PDZ and LIM domain 1 (PDLIM1) in Equus caballus

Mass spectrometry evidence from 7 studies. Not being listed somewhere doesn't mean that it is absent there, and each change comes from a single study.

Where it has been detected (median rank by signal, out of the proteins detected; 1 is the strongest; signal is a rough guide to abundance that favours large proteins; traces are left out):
right ventricle [#120 of 4600 (1 study)]
left atrium [#160 of 3100 (3 studies, 130 to 520)]
left ventricle [#210 of 3600 (2 studies, 100 to 310)]
superficial digital flexor tendon [#280 of 4600 (1 study)]
deep digital flexor tendon [#270 of 3900 (1 study)]
common digital extensor tendon [#280 of 3800 (1 study)]
right atrium [#440 of 3900 (2 studies, 250 to 620)]
myofibroblasts [#460 of 3200 (1 study)]
uterine fluid [#200 of 360 (1 study)]
endometrium [#620 of 2000 (1 study)]